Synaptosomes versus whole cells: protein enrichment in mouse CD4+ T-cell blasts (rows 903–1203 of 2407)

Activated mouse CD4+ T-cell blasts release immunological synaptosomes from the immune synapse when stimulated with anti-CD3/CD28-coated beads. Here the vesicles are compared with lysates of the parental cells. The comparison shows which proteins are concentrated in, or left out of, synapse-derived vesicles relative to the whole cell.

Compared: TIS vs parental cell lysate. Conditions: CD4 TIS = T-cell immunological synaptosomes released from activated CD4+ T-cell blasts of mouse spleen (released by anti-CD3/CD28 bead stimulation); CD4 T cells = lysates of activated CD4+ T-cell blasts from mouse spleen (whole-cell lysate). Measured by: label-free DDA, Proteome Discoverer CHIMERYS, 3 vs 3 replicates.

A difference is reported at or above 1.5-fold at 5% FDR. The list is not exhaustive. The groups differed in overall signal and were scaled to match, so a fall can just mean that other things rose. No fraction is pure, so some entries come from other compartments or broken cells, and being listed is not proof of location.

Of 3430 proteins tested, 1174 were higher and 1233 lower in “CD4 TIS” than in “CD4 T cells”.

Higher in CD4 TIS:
Sialidase-3 (Neu3): 18-fold, q=0.001; Cell cycle control protein 50A (Tmem30a): 17-fold, q=2e-05; Twinfilin-1 (Twf1): 17-fold, q=5e-06; Cordon-bleu protein-like 1 (Cobll1): 17-fold, q=9e-06; ADP-ribosylation factor 6 (Arf6): 17-fold, q=1e-06; Cyclin-dependent kinase 17 (Cdk17): 17-fold, q=1e-05; Acetyl-coenzyme A synthetase 2-like, mitochondrial (Acss1): 17-fold, q=0.0009; DENN domain-containing protein 2D (Dennd2d): 17-fold, q=2e-05; Tyrosine-protein kinase Fyn (Fyn): 17-fold, q=2e-06; Leukocyte surface antigen CD47 (Cd47): 17-fold, q=1e-05; Cytohesin-1 (Cyth1): 17-fold, q=7e-05; Hematopoietic lineage cell-specific protein (Hcls1): 17-fold, q=7e-06; E3 ubiquitin-protein ligase Itchy (Itch): 17-fold, q=3e-05; Casein kinase I isoform gamma-3 (Csnk1g3): 17-fold, q=0.0009; Glycolipid transfer protein (Gltp): 17-fold, q=4e-05; Phostensin (Ppp1r18): 16-fold, q=2e-05; H-2 class I histocompatibility antigen, Q8 alpha chain (H2-Q8): 16-fold, q=2e-05; Differentially expressed in FDCP 6 (Def6): 16-fold, q=8e-06.
Proto-oncogene tyrosine-protein kinase LCK (Lck): 16-fold, q=2e-05; Ras GTPase-activating-like protein IQGAP2 (Iqgap2): 16-fold, q=1e-06; Protein 4.1 (Epb41): 16-fold, q=1e-05; Rho GTPase-activating protein 30 (Arhgap30): 16-fold, q=4e-06; DENN domain-containing protein 1B (Dennd1b): 16-fold, q=3e-05; Disco-interacting protein 2 homolog A (Dip2a): 16-fold, q=4e-05; Pleckstrin homology domain-containing family F member 2 (Plekhf2): 16-fold, q=0.0002; Cation-independent mannose-6-phosphate receptor (Igf2r): 15-fold, q=9e-05; Cofilin-1 (Cfl1): 15-fold, q=3e-07; WD repeat-containing protein 1 (Wdr1): 15-fold, q=3e-07; Tumor necrosis factor receptor superfamily member 26 (Tnfrsf26): 15-fold, q=0.0004; Charged multivesicular body protein 4b (Chmp4b): 15-fold, q=0.002; Dedicator of cytokinesis protein 11 (Dock11): 15-fold, q=1e-06; tRNA (guanine(10)-N(2))-methyltransferase TRMT11 (Trmt11): 15-fold, q=0.0004; Tyrosine-protein kinase JAK3 (Jak3): 15-fold, q=1e-05; Glutathione hydrolase 1 proenzyme (Ggt1): 15-fold, q=0.0001; Charged multivesicular body protein 6 (Chmp6): 15-fold, q=2e-05; TNFAIP3-interacting protein 1 (Tnip1): 15-fold, q=0.0004.
TBC1 domain family member 10B (Tbc1d10b): 15-fold, q=0.0003; Disintegrin and metalloproteinase domain-containing protein 10 (Adam10): 15-fold, q=1e-06; Tyrosine-protein kinase ITK/TSK (Itk): 15-fold, q=9e-06; Sodium/potassium-transporting ATPase subunit beta-3 (Atp1b3): 15-fold, q=2e-06; SH2/SH3 adapter protein Nck1 (Nck1): 15-fold, q=9e-06; Junctional adhesion molecule-like (Jaml): 14-fold, q=0.0002; Peptidyl-prolyl cis-trans isomerase FKBP8 (Fkbp8): 14-fold, q=3e-05; NPC intracellular cholesterol transporter 1 (Npc1): 14-fold, q=0.0006; GTP-binding protein Rheb (Rheb): 14-fold, q=7e-05; Rho GTPase-activating protein 17 (Arhgap17): 14-fold, q=0.007; RNA N(6)-adenosine-methyltransferase METTL16 (Mettl16): 14-fold, q=6e-06; Glioma pathogenesis-related protein 1 (Glipr1): 14-fold, q=0.0002; FYN-binding protein 1 (Fyb1): 14-fold, q=2e-06; Ras-related protein Rap-2a (Rap2a): 14-fold, q=0.0004; CD40 ligand (Cd40lg): 14-fold, q=6e-06; Tripartite motif-containing protein 14 (Trim14): 14-fold, q=7e-05; Tumor necrosis factor (Tnf): 14-fold, q=5e-05; Protein kinase C and casein kinase substrate in neurons protein 2 (Pacsin2): 14-fold, q=8e-07.
Rho guanine nucleotide exchange factor 7 (Arhgef7): 14-fold, q=0.0002; Mitotic checkpoint serine/threonine-protein kinase BUB1 beta (Bub1b): 14-fold, q=2e-05; Exocyst complex component 3 (Exoc3): 14-fold, q=0.001; Active breakpoint cluster region-related protein (Abr): 13-fold, q=6e-06; Protein OS-9 (Os9): 13-fold, q=0.0005; Integrin beta-5 (Itgb5): 13-fold, q=0.0006; Charged multivesicular body protein 3 (Chmp3): 13-fold, q=2e-05; Structural maintenance of chromosomes protein 6 (Smc6): 13-fold, q=7e-06; Disheveled-associated activator of morphogenesis 1 (Daam1): 13-fold, q=4e-05; Serine/threonine-protein kinase A-Raf (Araf): 13-fold, q=1e-05; Endoplasmic reticulum aminopeptidase 1 (Erap1): 13-fold, q=3e-05; Serine/threonine-protein phosphatase PP1-alpha catalytic subunit (Ppp1ca): 13-fold, q=9e-06; Flotillin-2 (Flot2): 13-fold, q=2e-05; Long-chain-fatty-acid--CoA ligase 4 (Acsl4): 13-fold, q=8e-07; Charged multivesicular body protein 1a (Chmp1a): 13-fold, q=0.003; Interferon-gamma-inducible GTPase 10 (Gm12250): 13-fold, q=7e-06; Ras-related protein Rab-8A (Rab8a): 13-fold, q=1e-05; CD166 antigen (Alcam): 13-fold, q=7e-06.
E3 ubiquitin-protein ligase CHIP (Stub1): 13-fold, q=0.0009; Vacuolar protein sorting-associated protein 37B (Vps37b): 13-fold, q=4e-06; Leucine-rich repeat-containing protein 57 (Lrrc57): 13-fold, q=1e-05; BRO1 domain-containing protein BROX (Brox): 12-fold, q=1e-05; WD repeat-containing protein 11 (Wdr11): 12-fold, q=0.001; Integrin beta-1-binding protein 1 (Itgb1bp1): 12-fold, q=0.0001; Dedicator of cytokinesis protein 8 (Dock8): 12-fold, q=4e-07; Ubiquitin domain-containing protein 1 (Ubtd1): 12-fold, q=0.0004; Ectonucleoside triphosphate diphosphohydrolase 1 (Entpd1): 12-fold, q=0.0005; Proteasome activator complex subunit 4 (Psme4): 12-fold, q=0.0002; Ras-related protein Rab-10 (Rab10): 12-fold, q=4e-06; Sodium-dependent phosphate transporter 1 (Slc20a1): 12-fold, q=0.004; Cysteine and glycine-rich protein 1 (Csrp1): 12-fold, q=8e-06; Vesicle-associated membrane protein-associated protein B (Vapb): 12-fold, q=2e-05; Tumor necrosis factor alpha-induced protein 3 (Tnfaip3): 12-fold, q=8e-06; Thioredoxin reductase-like selenoprotein T (Selenot): 12-fold, q=6e-05; Ras-related protein Rab-5B (Rab5b): 12-fold, q=0.0004; Rho-related GTP-binding protein RhoH (Rhoh): 12-fold, q=0.0006.
Ankyrin repeat and LEM domain-containing protein 2 (Ankle2): 12-fold, q=0.0002; Integrin alpha-V (Itgav): 12-fold, q=6e-07; Rho-related GTP-binding protein RhoG (Rhog): 12-fold, q=4e-06; Formin-like protein 3 (Fmnl3): 12-fold, q=0.02; Lactadherin (Mfge8): 12-fold, q=0.0004; Leucine-rich repeat and calponin homology domain-containing protein 4 (Lrch4): 12-fold, q=0.0002; Lymphocyte-specific protein 1 (Lsp1): 12-fold, q=1e-06; Axin interactor, dorsalization-associated protein (Aida): 12-fold, q=4e-05; Protein PRRC2A (Prrc2a): 12-fold, q=8e-05; Tectonin beta-propeller repeat-containing protein 1 (Tecpr1): 12-fold, q=0.0001; Transferrin receptor protein 1 (Tfrc): 12-fold, q=1e-06; Ras-related protein Rab-9A (Rab9a): 12-fold, q=0.0003; Mast/stem cell growth factor receptor Kit (Kit): 11-fold, q=6e-06; Extended synaptotagmin-2 (Esyt2): 11-fold, q=8e-06; Sodium/potassium-transporting ATPase subunit beta-1 (Atp1b1): 11-fold, q=0.0005; WD repeat-containing protein 48 (Wdr48): 11-fold, q=0.004; Beta-2-syntrophin (Sntb2): 11-fold, q=5e-05; Vacuolar protein sorting-associated protein VTA1 homolog (Vta1): 11-fold, q=0.0002.
Sequestosome-1 (Sqstm1): 11-fold, q=0.0007; Ras and Rab interactor 3 (Rin3): 11-fold, q=3e-05; Interferon-inducible GTPase 1 (Iigp1): 11-fold, q=1e-05; MOB kinase activator 3A (Mob3a): 11-fold, q=0.0002; Cofilin-2 (Cfl2): 11-fold, q=0.0005; Cell division control protein 42 homolog (Cdc42): 11-fold, q=1e-06; Synaptotagmin-like protein 2 (Sytl2): 11-fold, q=0.0003; F-BAR domain only protein 1 (Fcho1): 11-fold, q=0.01; Inactive phospholipase C-like protein 2 (Plcl2): 11-fold, q=6e-06; Coronin-7 (Coro7): 11-fold, q=1e-05; Beta-2-microglobulin (B2m): 11-fold, q=2e-05; Leucine-rich repeat and calponin homology domain-containing protein 1 (Lrch1): 11-fold, q=0.0005; Non-receptor tyrosine-protein kinase TYK2 (Tyk2): 11-fold, q=8e-06; Serine/threonine-protein kinase TAO1 (Taok1): 11-fold, q=0.004; Calponin-2 (Cnn2): 11-fold, q=8e-07; Single Ig IL-1-related receptor (Sigirr): 10-fold, q=0.0003; Actin-related protein 3 (Actr3): 10-fold, q=6e-07; Unconventional myosin-Ic (Myo1c): 10-fold, q=6e-05.
Choline transporter-like protein 1 (Slc44a1): 10-fold, q=0.005; Serine/threonine-protein phosphatase 2A 56 kDa regulatory subunit alpha isoform (Ppp2r5a): 10-fold, q=2e-05; Actin-related protein 2/3 complex subunit 2 (Arpc2): 10-fold, q=1e-06; LIM and SH3 domain protein 1 (Lasp1): 10-fold, q=6e-06; Actin-related protein 2/3 complex subunit 1B (Arpc1b): 10-fold, q=8e-07; Actin-related protein 2/3 complex subunit 3 (Arpc3): 10-fold, q=6e-06; LIM and senescent cell antigen-like-containing domain protein 1 (Lims1): 10-fold, q=5e-05; Tax1-binding protein 1 homolog (Tax1bp1): 10-fold, q=0.0002; Semaphorin-4D (Sema4d): 9.9-fold, q=1e-05; Bone marrow stromal antigen 2 (Bst2): 9.9-fold, q=6e-05; Ribosomal protein S6 kinase alpha-1 (Rps6ka1): 9.9-fold, q=2e-05.

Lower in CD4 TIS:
60 kDa heat shock protein, mitochondrial (Hspd1): 7.5-fold, q=2e-06; Neutral alpha-glucosidase AB (Ganab): 7.5-fold, q=7e-05; U3 small nucleolar ribonucleoprotein protein MPP10 (Mphosph10): 7.5-fold, q=0.0008; Electron transfer flavoprotein subunit beta (Etfb): 7.5-fold, q=8e-05; U5 small nuclear ribonucleoprotein 40 kDa protein (Snrnp40): 7.4-fold, q=0.0004; Large ribosomal subunit protein P2 (Rplp2): 7.3-fold, q=2e-05; Nonsense-mediated mRNA decay factor SMG8 (Smg8): 7.3-fold, q=9e-05; Replication protein A 70 kDa DNA-binding subunit (Rpa1): 7.3-fold, q=4e-05; Coatomer subunit epsilon (Cope): 7.3-fold, q=0.05; Electron transfer flavoprotein subunit alpha, mitochondrial (Etfa): 7.3-fold, q=0.006; NADH dehydrogenase [ubiquinone] iron-sulfur protein 7, mitochondrial (Ndufs7): 7.2-fold, q=0.02; Nuclear mitotic apparatus protein 1 (Numa1): 7.2-fold, q=0.002; Presequence protease, mitochondrial (Pitrm1): 7.2-fold, q=9e-05; Small ribosomal subunit protein eS17 (Rps17): 7.2-fold, q=5e-06; ATP-dependent 6-phosphofructokinase, muscle type (Pfkm): 7.2-fold, q=0.002; Bcl-2 homologous antagonist/killer (Bak1): 7.2-fold, q=0.007; Ubiquitin carboxyl-terminal hydrolase 3 (Usp3): 7.2-fold, q=0.05; Nascent polypeptide-associated complex subunit alpha, muscle-specific form (Naca): 7.2-fold, q=3e-05; Nucleoprotein TPR (Tpr): 7.2-fold, q=0.0002; Probable ATP-dependent RNA helicase DDX5 (Ddx5): 7.1-fold, q=8e-07; Zinc finger CCCH domain-containing protein 15 (Zc3h15): 7.1-fold, q=0.02; Heterogeneous nuclear ribonucleoprotein U (Hnrnpu): 7.1-fold, q=2e-06.
Histone H2A type 1-F (Hist1h2af): 7.1-fold, q=6e-06; Leucine-rich repeat-containing protein 59 (Lrrc59): 7-fold, q=9e-06; 2-oxoglutarate dehydrogenase complex component E1 (Ogdh): 7-fold, q=0.002; SWI/SNF-related matrix-associated actin-dependent regulator of chromatin subfamily A member 5 (Smarca5): 6.9-fold, q=0.003; Exosome RNA helicase MTR4 (Mtrex): 6.9-fold, q=5e-05; Isocitrate dehydrogenase [NADP], mitochondrial (Idh2): 6.9-fold, q=6e-05; Aspartate aminotransferase, mitochondrial (Got2): 6.9-fold, q=5e-06; ATP-dependent RNA helicase DDX39A (Ddx39a): 6.8-fold, q=5e-05; MMS19 nucleotide excision repair protein homolog (Mms19): 6.8-fold, q=0.002; CWF19-like protein 1 (Cwf19l1): 6.8-fold, q=0.002; Pachytene checkpoint protein 2 homolog (Trip13): 6.8-fold, q=0.0009; 26S proteasome regulatory subunit 6B (Psmc4): 6.7-fold, q=7e-05; Eukaryotic translation initiation factor 4E (Eif4e): 6.7-fold, q=0.0006; Small ubiquitin-related modifier 2 (Sumo2): 6.7-fold, q=0.0004; Phosphatidate cytidylyltransferase 2 (Cds2): 6.7-fold, q=0.003; Ubiquitin-like modifier-activating enzyme 6 (Uba6): 6.7-fold, q=0.002; Protein THEM6 (Them6): 6.7-fold, q=0.003; Splicing factor 3A subunit 2 (Sf3a2): 6.7-fold, q=0.0001; Splicing factor 45 (Rbm17): 6.7-fold, q=0.0001; Polyribonucleotide nucleotidyltransferase 1, mitochondrial (Pnpt1): 6.6-fold, q=0.002; Guanine nucleotide-binding protein-like 1 (Gnl1): 6.6-fold, q=0.007; Succinate dehydrogenase [ubiquinone] flavoprotein subunit, mitochondrial (Sdha): 6.6-fold, q=0.0002.
Nuclear receptor subfamily 4 group A member 1 (Nr4a1): 6.6-fold, q=0.001; Clustered mitochondria protein homolog (Cluh): 6.6-fold, q=0.02; Putative RNA-binding protein Luc7-like 2 (Luc7l2): 6.6-fold, q=0.001; Early endosome antigen 1 (Eea1): 6.6-fold, q=0.04; SUMO-activating enzyme subunit 1 (Sae1): 6.5-fold, q=1e-05; Aminoacyl tRNA synthase complex-interacting multifunctional protein 1 (Aimp1): 6.5-fold, q=0.0003; Hexokinase-1 (Hk1): 6.5-fold, q=3e-05; HEAT repeat-containing protein 3 (Heatr3): 6.5-fold, q=0.005; H/ACA ribonucleoprotein complex subunit DKC1 (Dkc1): 6.4-fold, q=1e-05; Cleavage and polyadenylation specificity factor subunit 1 (Cpsf1): 6.4-fold, q=0.0004; UDP-glucose:glycoprotein glucosyltransferase 1 (Uggt1): 6.4-fold, q=8e-06; Delta-1-pyrroline-5-carboxylate synthase (Aldh18a1): 6.4-fold, q=0.0002; DnaJ homolog subfamily C member 8 (Dnajc8): 6.3-fold, q=0.0003; Cullin-4B (Cul4b): 6.3-fold, q=0.0002; Transcription elongation regulator 1 (Tcerg1): 6.3-fold, q=0.007; U3 small nucleolar RNA-associated protein 14 homolog A (Utp14a): 6.3-fold, q=0.02; Microtubule-associated serine/threonine-protein kinase 3 (Mast3): 6.2-fold, q=0.04; CUGBP Elav-like family member 1 (Celf1): 6.2-fold, q=0.001; Adenylate kinase 2, mitochondrial (Ak2): 6.2-fold, q=4e-05; V-type proton ATPase subunit D (Atp6v1d): 6.2-fold, q=0.0002; Y-box-binding protein 1 (Ybx1): 6.2-fold, q=0.0001; Malate dehydrogenase, mitochondrial (Mdh2): 6.2-fold, q=5e-06.
Constitutive coactivator of PPAR-gamma-like protein 1 (FAM120A): 6.2-fold, q=0.0005; Serine/arginine-rich splicing factor 6 (Srsf6): 6.2-fold, q=0.0003; Cullin-2 (Cul2): 6.2-fold, q=0.02; Nuclear valosin-containing protein-like (Nvl): 6.2-fold, q=0.0009; Ubiquitin carboxyl-terminal hydrolase isozyme L5 (Uchl5): 6.2-fold, q=6e-05; Cytochrome c oxidase subunit 6C (Cox6c): 6.1-fold, q=0.0003; Mitochondrial 2-oxoglutarate/malate carrier protein (Slc25a11): 6.1-fold, q=3e-05; Periodic tryptophan protein 2 homolog (Pwp2): 6.1-fold, q=0.001; Nucleoporin SEH1 (Seh1l): 6.1-fold, q=0.002; Aladin (Aaas): 6.1-fold, q=0.001; SWI/SNF complex subunit SMARCC1 (Smarcc1): 6.1-fold, q=0.002; YTH domain-containing family protein 2 (Ythdf2): 6.1-fold, q=0.002; Ras-related GTP-binding protein C (Rragc): 6.1-fold, q=0.007; Nucleolar complex protein 3 homolog (Noc3l): 6.1-fold, q=0.0007; 3-ketoacyl-CoA thiolase, mitochondrial (Acaa2): 6.1-fold, q=4e-05; Protein transport protein Sec61 subunit beta (Sec61b): 6-fold, q=0.002; RNA-binding protein 27 (Rbm27): 6-fold, q=0.003; Acylamino-acid-releasing enzyme (Apeh): 6-fold, q=0.005; FACT complex subunit SPT16 (Supt16h): 6-fold, q=5e-05; ATP synthase F(0) complex subunit g, mitochondrial (Atp5mg): 6-fold, q=0.0007; Signal recognition particle receptor subunit beta (Srprb): 5.9-fold, q=0.0008; THUMP domain-containing protein 1 (Thumpd1): 5.9-fold, q=0.0004.
Ubiquitin-like modifier-activating enzyme ATG7 (Atg7): 5.9-fold, q=0.0007; RNA-binding protein 8A (Rbm8a): 5.9-fold, q=6e-05; DNA repair protein RAD51 homolog 1 (Rad51): 5.9-fold, q=0.0003; Probable ATP-dependent RNA helicase DDX6 (Ddx6): 5.9-fold, q=0.0003; EEF1A lysine methyltransferase 2 (Eef1akmt2): 5.9-fold, q=0.02; Sterol carrier protein 2 (Scp2): 5.8-fold, q=0.001; SWI/SNF-related matrix-associated actin-dependent regulator of chromatin subfamily B member 1 (Smarcb1): 5.8-fold, q=0.0009; Actin-histidine N-methyltransferase (Setd3): 5.8-fold, q=0.01; ATPase family AAA domain-containing protein 3A (Atad3a): 5.8-fold, q=0.0003; Pre-rRNA-processing protein TSR1 homolog (Tsr1): 5.8-fold, q=0.001; N-alpha-acetyltransferase 50 (Naa50): 5.7-fold, q=0.004; Poly(A)-specific ribonuclease PARN (Parn): 5.7-fold, q=0.001; Serine/arginine-rich splicing factor 10 (Srsf10): 5.7-fold, q=0.0001; ATP-dependent RNA helicase DDX24 (Ddx24): 5.7-fold, q=0.001; Cytochrome b-c1 complex subunit 2, mitochondrial (Uqcrc2): 5.7-fold, q=8e-05; Lamin-B1 (Lmnb1): 5.7-fold, q=2e-05; Structural maintenance of chromosomes protein 2 (Smc2): 5.7-fold, q=6e-05; 2',5'-phosphodiesterase 12 (Pde12): 5.7-fold, q=0.003; Heterogeneous nuclear ribonucleoprotein K (Hnrnpk): 5.6-fold, q=2e-05; Transcriptional regulator protein Pur-beta (Purb): 5.6-fold, q=0.02; Small ribosomal subunit protein uS12 (Rps23): 5.6-fold, q=0.003; Spliceosome associated factor 3, U4/U6 recycling protein (Sart3): 5.6-fold, q=0.0003.
Protein BUD31 homolog (Bud31): 5.6-fold, q=0.0009; Cell division cycle 5-like protein (Cdc5l): 5.6-fold, q=1e-05; Long-chain specific acyl-CoA dehydrogenase, mitochondrial (Acadl): 5.5-fold, q=0.0006; Small ribosomal subunit protein eS12 (Rps12): 5.5-fold, q=1e-05; Methylsterol monooxygenase 1 (Msmo1): 5.5-fold, q=0.003; E3 SUMO-protein ligase RanBP2 (Ranbp2): 5.5-fold, q=0.007; Elongation factor Tu, mitochondrial (Tufm): 5.5-fold, q=0.0001; Small ribosomal subunit protein eS27-like (Rps27l): 5.5-fold, q=0.0003; Transforming acidic coiled-coil-containing protein 3 (Tacc3): 5.4-fold, q=0.008; BOS complex subunit NOMO1 (Nomo1): 5.4-fold, q=0.0007; Nucleoporin p58/p45 (Nup58): 5.4-fold, q=0.0005; U5 small nuclear ribonucleoprotein 200 kDa helicase (Snrnp200): 5.4-fold, q=3e-06; Putative helicase MOV-10 (Mov10): 5.4-fold, q=0.002; Stimulator of interferon genes protein (Sting1): 5.4-fold, q=0.0008; PCI domain-containing protein 2 (Pcid2): 5.3-fold, q=0.02; Ubiquitin-associated protein 2-like (Ubap2l): 5.3-fold, q=0.003; ATPase family AAA domain-containing protein 2 (Atad2): 5.3-fold, q=0.009; ATP synthase F(1) complex catalytic subunit beta, mitochondrial (Atp5f1b): 5.3-fold, q=6e-05; Transcription intermediary factor 1-beta (Trim28): 5.3-fold, q=6e-05; Oxygen-dependent coproporphyrinogen-III oxidase, mitochondrial (Cpox): 5.3-fold, q=0.03; Nuclear pore complex protein Nup155 (Nup155): 5.3-fold, q=0.002; Scaffold attachment factor B1 (Safb): 5.3-fold, q=0.0005.
La-related protein 7 (Larp7): 5.3-fold, q=0.0009; Aconitate hydratase, mitochondrial (Aco2): 5.2-fold, q=4e-06; Splicing factor 3B subunit 6 (Sf3b6): 5.2-fold, q=0.0003; Protein FAM162A (Fam162a): 5.2-fold, q=0.0008; ATP-dependent RNA helicase DDX18 (Ddx18): 5.2-fold, q=0.0001; Proteasome subunit alpha type-2 (Psma2): 5.2-fold, q=0.0006.

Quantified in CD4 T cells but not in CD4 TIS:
U1 small nuclear ribonucleoprotein C (Snrpc): 3/3 replicates; Large ribosomal subunit protein mL41 (Mrpl41): 3/3 replicates; FK506-binding protein 15 (Fkbp15): 3/3 replicates; Protein CMSS1 (Cmss1): 3/3 replicates; Thioredoxin-related transmembrane protein 4 (Tmx4): 3/3 replicates; Delta(3,5)-Delta(2,4)-dienoyl-CoA isomerase, mitochondrial (Ech1): 3/3 replicates; Membralin (Tmem259): 3/3 replicates; 17S U2 SnRNP complex component HTATSF1 (Htatsf1): 3/3 replicates; Zinc finger CCHC domain-containing protein 8 (Zcchc8): 3/3 replicates; Zinc finger and BTB domain-containing protein 1 (Zbtb1): 3/3 replicates; Pseudouridylate synthase RPUSD2 (Rpusd2): 3/3 replicates; Ubiquitin-conjugating enzyme E2 A (Ube2a): 3/3 replicates; Histone H1.0 (H1-0): 3/3 replicates; Trafficking protein particle complex subunit 10 (Trappc10): 3/3 replicates; Runt-related transcription factor 1 (Runx1): 3/3 replicates; Polyribonucleotide 5'-hydroxyl-kinase Clp1 (Clp1): 3/3 replicates; Transmembrane protein 214 (Tmem214): 3/3 replicates; Tumor necrosis factor ligand superfamily member 4 (Tnfsf4): 3/3 replicates; ATP-dependent Clp protease proteolytic subunit, mitochondrial (Clpp): 3/3 replicates; Glucocorticoid modulatory element-binding protein 2 (Gmeb2): 3/3 replicates.
Interferon regulatory factor 2-binding protein 2 (Irf2bp2): 3/3 replicates; RNA polymerase II subunit A C-terminal domain phosphatase (Ctdp1): 3/3 replicates; RNA-binding protein 43 (Rbm43): 3/3 replicates; DENN domain-containing protein 2C (Dennd2c): 3/3 replicates; ATP-dependent RNA helicase DDX51 (Ddx51): 3/3 replicates; ADP-ribosylation factor-like protein 6-interacting protein 6 (Arl6ip6): 3/3 replicates.